## Probable permease of ABC transporter (PA5154), Pseudomonas aeruginosa [Q9HU30]

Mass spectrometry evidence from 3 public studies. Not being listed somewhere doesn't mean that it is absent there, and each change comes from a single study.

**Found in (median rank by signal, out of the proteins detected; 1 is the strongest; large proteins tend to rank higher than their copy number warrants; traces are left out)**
• cultured cells	no. 1500 of 4000 (2 studies)
• cultured cells (Pseudomonas aeruginosa with Pseudomonas phage WCHPA-P1)	no. 1400 of 3400 (1 study)

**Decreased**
• Pseudomonas aeruginosa PAO1 cells; 10 µM D3 vs DMSO: 1.7× (n=4)

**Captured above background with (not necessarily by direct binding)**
• streptavidin enrichments of D3 probe-labelled proteins from Pseudomonas aeruginosa PAO1 cells; 100 µM D3 probe enrichment vs DMSO: 2.1× (n=4)